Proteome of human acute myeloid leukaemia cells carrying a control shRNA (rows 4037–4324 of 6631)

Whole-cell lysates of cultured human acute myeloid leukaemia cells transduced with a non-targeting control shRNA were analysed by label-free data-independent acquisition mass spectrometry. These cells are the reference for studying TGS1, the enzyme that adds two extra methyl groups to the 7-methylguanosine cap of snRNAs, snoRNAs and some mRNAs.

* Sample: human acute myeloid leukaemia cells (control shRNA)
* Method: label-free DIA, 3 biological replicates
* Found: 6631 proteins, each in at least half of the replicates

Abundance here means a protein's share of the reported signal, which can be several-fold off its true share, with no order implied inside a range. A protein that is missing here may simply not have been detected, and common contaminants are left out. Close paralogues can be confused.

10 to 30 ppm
* ACADS, Short-chain specific acyl-CoA dehydrogenase, mitochondrial
* ACP3, Prostatic acid phosphatase
* ACP6, Lysophosphatidic acid phosphatase type 6
* AGPAT1, 1-acyl-sn-glycerol-3-phosphate acyltransferase alpha
* AIFM2, Ferroptosis suppressor protein 1
* AKAP1, A-kinase anchor protein 1, mitochondrial
* AKT1, RAC-alpha serine/threonine-protein kinase
* ALG13, UDP-N-acetylglucosamine transferase subunit ALG13
* ANKMY2, Ankyrin repeat and MYND domain-containing protein 2
* ANKRD54, Ankyrin repeat domain-containing protein 54
* ARAF, Serine/threonine-protein kinase A-Raf
* ARFGEF2, Brefeldin A-inhibited guanine nucleotide-exchange protein 2
* ARHGAP18, Rho GTPase-activating protein 18
* ARID3A, AT-rich interactive domain-containing protein 3A
* ARNT, Aryl hydrocarbon receptor nuclear translocator
* ASAP1, Arf-GAP with SH3 domain, ANK repeat and PH domain-containing protein 1
* ATG16L1, Autophagy-related protein 16-1
* ATG9A, Autophagy-related protein 9A
* ATPAF2, ATP synthase mitochondrial F1 complex assembly factor 2
* AVEN, Cell death regulator Aven
* B3GAT3, Galactosylgalactosylxylosylprotein 3-beta-glucuronosyltransferase 3
* B4GALT1, Beta-1,4-galactosyltransferase 1
* BACC1, BPTF-associated chromatin complex component 1
* BAG1, BAG family molecular chaperone regulator 1
* BAK1, Bcl-2 homologous antagonist/killer
* BLOC1S5, Biogenesis of lysosome-related organelles complex 1 subunit 5
* BNIP2, BCL2/adenovirus E1B 19 kDa protein-interacting protein 2
* BTD, Biotinidase
* C1orf174, UPF0688 protein C1orf174
* C2orf76, UPF0538 protein C2orf76
* CALCOCO2, Calcium-binding and coiled-coil domain-containing protein 2
* CCDC117, Coiled-coil domain-containing protein 117
* CCNA2, Cyclin-A2
* CCS, Copper chaperone for superoxide dismutase
* CD37, Leukocyte antigen CD37
* CDC16, Cell division cycle protein 16 homolog
* CDC20, Cell division cycle protein 20 homolog
* CDC27, Cell division cycle protein 27 homolog
* CEP41, Centrosomal protein of 41 kDa
* CEP43, Centrosomal protein 43
* CETN2, Centrin-2
* CHAF1B, Chromatin assembly factor 1 subunit B
* CIB1, Calcium and integrin-binding protein 1
* CLASRP, CLK4-associating serine/arginine rich protein
* CLN5, Bis(monoacylglycero)phosphate synthase CLN5
* CLPTM1, Putative lipid scramblase CLPTM1
* COG5, Conserved oligomeric Golgi complex subunit 5
* COG7, Conserved oligomeric Golgi complex subunit 7
* COX19, Cytochrome c oxidase assembly protein COX19
* CRELD2, Protein disulfide isomerase CRELD2
* CRTC2, CREB-regulated transcription coactivator 2
* CST7, Cystatin-F
* CTU2, Cytoplasmic tRNA 2-thiolation protein 2
* CUX1, Homeobox protein cut-like 1
* DAG1, Dystroglycan 1
* DAZ2/DAZ4/DAZ1/…, Deleted in azoospermia protein 2
* DCTN6, Dynactin subunit 6
* DDX59, Probable ATP-dependent RNA helicase DDX59
* DECR2, Peroxisomal 2,4-dienoyl-CoA reductase [(3E)-enoyl-CoA-producing]
* DENND4A, C-myc promoter-binding protein
* DHX57, Putative ATP-dependent RNA helicase DHX57
* DHX8, ATP-dependent RNA helicase DHX8
* DIAPH2, Protein diaphanous homolog 2
* DMXL2, DmX-like protein 2
* DNAJB12, DnaJ homolog subfamily B member 12
* DNAJC10, DnaJ homolog subfamily C member 10
* DNAJC5, DnaJ homolog subfamily C member 5
* DSCC1, Sister chromatid cohesion protein DCC1
* DUS2, tRNA-dihydrouridine(20) synthase [NAD(P)+]-like
* DXO, Decapping and exoribonuclease protein
* EI24, Etoposide-induced protein 2.4 homolog
* EIF4E2, Eukaryotic translation initiation factor 4E type 2
* ELMOD2, ELMO domain-containing protein 2
* ELOA, Elongin-A
* ERAP2, Endoplasmic reticulum aminopeptidase 2
* ERCC2, General transcription and DNA repair factor IIH helicase subunit XPD
* ETFRF1, Electron transfer flavoprotein regulatory factor 1
* EXOC2, Exocyst complex component 2
* EXOC8, Exocyst complex component 8
* EYA3, Protein phosphatase EYA3
* F11R, Junctional adhesion molecule A
* FAR1, Fatty acyl-CoA reductase 1
* FASTKD2, FAST kinase domain-containing protein 2, mitochondrial
* FCGRT, IgG receptor FcRn large subunit p51
* FMR1, Fragile X messenger ribonucleoprotein 1
* FRMD8, FERM domain-containing protein 8
* FSAF1, 40S small subunit processome assembly factor 1
* FUT11, GDP-fucose protein O-fucosyltransferase 4
* FYCO1, FYVE and coiled-coil domain-containing protein 1
* GABPA, GA-binding protein alpha chain
* GALNS, N-acetylgalactosamine-6-sulfatase
* GCLM, Glutamate--cysteine ligase regulatory subunit
* GDAP2, Ganglioside-induced differentiation-associated protein 2
* GGA3, ADP-ribosylation factor-binding protein GGA3
* GGH, Gamma-glutamyl hydrolase
* GIT1, ARF GTPase-activating protein GIT1
* GLA, Alpha-galactosidase A
* GLYR1, Cytokine-like nuclear factor N-PAC
* GOLGA5, Golgin subfamily A member 5
* GOLGB1, Golgin subfamily B member 1
* GOLM1, Golgi membrane protein 1
* GOSR1, Golgi SNAP receptor complex member 1
* GPAT4, Glycerol-3-phosphate acyltransferase 4
* GPR108, Protein GPR108
* GSTT1, Glutathione S-transferase theta-1
* GTF2H1, General transcription factor IIH subunit 1
* GTF3C4, General transcription factor 3C polypeptide 4
* HAX1, HCLS1-associated protein X-1
* HECA, Headcase protein homolog
* HECTD3, E3 ubiquitin-protein ligase HECTD3
* HMGN1, Non-histone chromosomal protein HMG-14
* HPSE, Heparanase
* HS1BP3, HCLS1-binding protein 3
* HUS1, Checkpoint protein HUS1
* IDUA, Alpha-L-iduronidase
* IFI16, Gamma-interferon-inducible protein 16
* INPP1, Inositol polyphosphate 1-phosphatase
* INPP5K, Inositol polyphosphate 5-phosphatase K
* INTS11, Integrator complex subunit 11
* IPO11, Importin-11
* ISOC2, Isochorismatase domain-containing protein 2
* KHDC4, KH homology domain-containing protein 4
* KYNU, Kynureninase
* LEMD2, LEM domain-containing protein 2
* LENG1, Leukocyte receptor cluster member 1
* LIAS, Lipoyl synthase, mitochondrial
* LIX1L, LIX1-like protein
* LPXN, Leupaxin
* LRRC20, Leucine-rich repeat-containing protein 20
* LSM12, Protein LSM12
* LY75, Lymphocyte antigen 75
* MADD, MAP kinase-activating death domain protein
* MAGED2, Melanoma-associated antigen D2
* MAN1A2, Mannosyl-oligosaccharide 1,2-alpha-mannosidase IB
* MAP1S, Microtubule-associated protein 1S
* MAP3K7, Mitogen-activated protein kinase kinase kinase 7
* MAPK12, Mitogen-activated protein kinase 12
* MAPRE3, Microtubule-associated protein RP/EB family member 3
* MCU, Calcium uniporter protein, mitochondrial
* MDC1, Mediator of DNA damage checkpoint protein 1
* MED17, Mediator of RNA polymerase II transcription subunit 17
* METTL26, Methyltransferase-like 26
* MEX3A, RNA-binding protein MEX3A
* MIF4GD, MIF4G domain-containing protein
* MKI67, Proliferation marker protein Ki-67
* MLH1, DNA mismatch repair protein Mlh1
* MLKL, Mixed lineage kinase domain-like protein
* MLYCD, Malonyl-CoA decarboxylase, mitochondrial
* MRPS21, Small ribosomal subunit protein bS21m
* MTG1, Mitochondrial ribosome-associated GTPase 1
* MTIF3, Translation initiation factor IF-3, mitochondrial
* MTMR14, Phosphatidylinositol-3,5-bisphosphate 3-phosphatase MTMR14
* MTMR2, Phosphatidylinositol-3,5-bisphosphate 3-phosphatase MTMR2
* MVB12B, Multivesicular body subunit 12B
* MZT2B, Mitotic-spindle organizing protein 2B
* NAA30, N-alpha-acetyltransferase 30
* NBEAL2, Neurobeachin-like protein 2
* NDC80, Kinetochore protein NDC80 homolog
* NDUFAF5, Arginine-hydroxylase NDUFAF5, mitochondrial
* NECAP1, Adaptin ear-binding coat-associated protein 1
* NEDD9, Enhancer of filamentation 1
* NELFCD, Negative elongation factor C/D
* NIPBL, Nipped-B-like protein
* NMRAL1, NmrA-like family domain-containing protein 1
* NOCT, Nocturnin
* NUDT6, Nucleoside diphosphate-linked moiety X motif 6
* NUP133, Nuclear pore complex protein Nup133
* ODR4, Protein odr-4 homolog
* PABIR1, PPP2R1A-PPP2R2A-interacting phosphatase regulator 1
* PAK4, Serine/threonine-protein kinase PAK 4
* PALD1, Paladin
* PAN2, PAN2-PAN3 deadenylation complex catalytic subunit PAN2
* PAPSS2, Bifunctional 3'-phosphoadenosine 5'-phosphosulfate synthase 2
* PDSS1, All trans-polyprenyl-diphosphate synthase PDSS1
* PHKB, Phosphorylase b kinase regulatory subunit beta
* PHRF1, PHD and RING finger domain-containing protein 1
* PIGK, GPI-anchor transamidase
* PIGT, GPI-anchor transamidase component PIGT
* PINX1, PIN2/TERF1-interacting telomerase inhibitor 1
* PLP1, Myelin proteolipid protein
* PNPLA8, Calcium-independent phospholipase A2-gamma
* POGZ, Pogo transposable element with ZNF domain
* POLA1, DNA polymerase alpha catalytic subunit
* POLA2, DNA polymerase alpha subunit B
* POLR1F, DNA-directed RNA polymerase I subunit RPA43
* PON2, Serum paraoxonase/arylesterase 2
* PPP1R11, E3 ubiquitin-protein ligase PPP1R11
* PPP2R5A, Serine/threonine-protein phosphatase 2A 56 kDa regulatory subunit alpha isoform
* PPP3R1, Calcineurin subunit B type 1
* PPP4R1, Serine/threonine-protein phosphatase 4 regulatory subunit 1
* PRKAB1, 5'-AMP-activated protein kinase subunit beta-1
* PRKD3/PRKD2, Serine/threonine-protein kinase D3
* PRMT7, Protein arginine N-methyltransferase 7
* PRPF39, Pre-mRNA-processing factor 39
* PTCD1, Pentatricopeptide repeat-containing protein 1, mitochondrial
* PTGS1, Prostaglandin G/H synthase 1
* PTK7, Inactive tyrosine-protein kinase 7
* PTPN23, Tyrosine-protein phosphatase non-receptor type 23
* PTPRA, Receptor-type tyrosine-protein phosphatase alpha
* PTPRN2, Receptor-type tyrosine-protein phosphatase N2
* PYROXD1, Pyridine nucleotide-disulfide oxidoreductase domain-containing protein 1
* Q6ZSR9, Uncharacterized protein FLJ45252
* RANBP3, Ran-binding protein 3
* RANBP9, Ran-binding protein 9
* RARS2, Probable arginine--tRNA ligase, mitochondrial
* REL, Proto-oncogene c-Rel
* REXO4, RNA exonuclease 4
* RIOX2, Ribosomal oxygenase 2
* RMDN3, Regulator of microtubule dynamics protein 3
* RMND5A, E3 ubiquitin-protein transferase RMND5A
* RNASEL, 2-5A-dependent ribonuclease
* RPS6KA5, Ribosomal protein S6 kinase alpha-5
* SCYL2, SCY1-like protein 2
* SDHAF4, Succinate dehydrogenase assembly factor 4, mitochondrial
* SEMA4A, Semaphorin-4A
* SEMA4D, Semaphorin-4D
* SEPTIN8, Septin-8
* SH3PXD2B, SH3 and PX domain-containing protein 2B
* SIRT2, NAD-dependent protein deacetylase sirtuin-2
* SIRT5, NAD-dependent protein deacylase sirtuin-5, mitochondrial
* SKAP2, Src kinase-associated phosphoprotein 2
* SLC19A1, Reduced folate transporter
* SLC38A5, Sodium-coupled neutral amino acid transporter 5
* SLC7A6OS, Probable RNA polymerase II nuclear localization protein SLC7A6OS
* SMARCB1, SWI/SNF-related matrix-associated actin-dependent regulator of chromatin subfamily B member 1
* SMIM12, Small integral membrane protein 12
* SMURF1, E3 ubiquitin-protein ligase SMURF1
* SOS1, Son of sevenless homolog 1
* SPC24, Kinetochore protein Spc24
* SPECC1, Cytospin-B
* SREK1IP1, Protein SREK1IP1
* STARD7, StAR-related lipid transfer protein 7, mitochondrial
* STAU2, Double-stranded RNA-binding protein Staufen homolog 2
* STIM1, Stromal interaction molecule 1
* STRN4, Striatin-4
* STXBP1, Syntaxin-binding protein 1
* TANGO2, Transport and Golgi organization protein 2 homolog
* TAP1, Antigen peptide transporter 1
* TASOR, Protein TASOR
* TBK1, Serine/threonine-protein kinase TBK1
* TDP1, Tyrosyl-DNA phosphodiesterase 1
* TDP2, Tyrosyl-DNA phosphodiesterase 2
* TELO2, Telomere length regulation protein TEL2 homolog
* TEX10, Testis-expressed protein 10
* THEM6, Protein THEM6
* TIMM29, Mitochondrial import inner membrane translocase subunit Tim29
* TLE4, Transducin-like enhancer protein 4
* TMED1, Transmembrane emp24 domain-containing protein 1
* TNFAIP8, Tumor necrosis factor alpha-induced protein 8
* TPX2, Targeting protein for Xklp2
* TRAF2, TNF receptor-associated factor 2
* TRIM33, E3 ubiquitin-protein ligase TRIM33
* TRIQK, Triple QxxK/R motif-containing protein
* TRIT1, tRNA dimethylallyltransferase
* TRMT112, Multifunctional methyltransferase subunit TRM112-like protein
* TRNAU1AP, tRNA selenocysteine 1-associated protein 1
* TSPAN14, Tetraspanin-14
* TUBA8, Tubulin alpha-8 chain
* TUBGCP4, Gamma-tubulin complex component 4
* TUT1, Speckle targeted PIP5K1A-regulated poly(A) polymerase
* UBAC2, Ubiquitin-associated domain-containing protein 2
* UBE2G2, Ubiquitin-conjugating enzyme E2 G2
* UBE2H, Ubiquitin-conjugating enzyme E2 H
* UBE2S, Ubiquitin-conjugating enzyme E2 S
* UBE3C, Ubiquitin-protein ligase E3C
* UBE4B, Ubiquitin conjugation factor E4 B
* UBXN4, UBX domain-containing protein 4
* UHRF1, E3 ubiquitin-protein ligase UHRF1
* UXT, Protein UXT
* VAV2, Guanine nucleotide exchange factor VAV2
* VPS37B, Vacuolar protein sorting-associated protein 37B
* VPS52, Vacuolar protein sorting-associated protein 52 homolog
* WAPL, Wings apart-like protein homolog
* WDR45B, WD repeat domain phosphoinositide-interacting protein 3
* WDR81, WD repeat-containing protein 81
* WRN, Bifunctional 3'-5' exonuclease/ATP-dependent helicase WRN
* YIPF4, Protein YIPF4
* YME1L1, ATP-dependent zinc metalloprotease YME1L1
* YRDC, Threonylcarbamoyl-AMP synthase
* YTHDC2, 3'-5' RNA helicase YTHDC2
* ZC3HC1, Zinc finger C3HC-type protein 1
* ZCCHC9, Zinc finger CCHC domain-containing protein 9
* ZDHHC5, Palmitoyltransferase ZDHHC5
* ZFYVE19, Abscission/NoCut checkpoint regulator
* ZNRD2, Protein ZNRD2
* ZPR1, Zinc finger protein ZPR1
* ZSCAN26, Zinc finger and SCAN domain-containing protein 26
* ZWINT, Outer kinetochore KNL1 complex subunit ZWINT